N6-Isopentenyladenine

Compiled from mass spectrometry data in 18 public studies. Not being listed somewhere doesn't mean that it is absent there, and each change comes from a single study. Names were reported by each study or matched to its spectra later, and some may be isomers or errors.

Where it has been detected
• blood serum (Homo sapiens); 2 studies
• uterine fluid (Bos taurus); 1 study
• blood serum (Canis lupus familiaris); 1 study
• blood plasma (Capra hircus); 1 study
• milk (Capra hircus); 1 study
• brain (Danio rerio); 1 study
• eye (Danio rerio); 1 study
• fin (Danio rerio); 1 study
• heart (Danio rerio); 1 study
• intestine (Danio rerio); 1 study
• liver (Danio rerio); 1 study
• muscle (Danio rerio); 1 study
• blood serum (Danio rerio); 1 study
• fruit (Eriobotrya japonica); 1 study
• pancreas (Homo sapiens); 1 study
• urine (Homo sapiens); 1 study
• feces (Homo sapiens); 1 study
• HEK293 cells (Homo sapiens); 1 study
• cerebellum (Homo sapiens); 1 study
• blood plasma (Homo sapiens); 1 study
• urine (Mus musculus with Bacteroides thetaiotaomicron); 1 study
• urine (Mus musculus with Clostridium sporogenes); 1 study
• blood serum (Mus musculus with Bacteroides thetaiotaomicron); 1 study
• blood serum (Mus musculus with Clostridium sporogenes); 1 study
• kidney (Mus musculus); 1 study
• liver (Mus musculus); 1 study
• HY15549 cells (Mus musculus); 1 study
• flag leaf (Triticum aestivum); 1 study

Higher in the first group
• conventional microbiota vs germ-free [cecal contents of adult male Swiss Webster mice]: 54-fold (n=3)
• conventional microbiota vs germ-free [feces of adult male Swiss Webster mice]: 35-fold (n=3)

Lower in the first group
• antimicrobials vs untreated control [brain of adult zebrafish]: 2.6-fold (n=8)
• 20 mM N-methyl-arginine vs PBS vehicle, in sgTomato control cells [human HEK293 cells grown in DMEM with 10% dialyzed FBS]: 1.5-fold (n=3)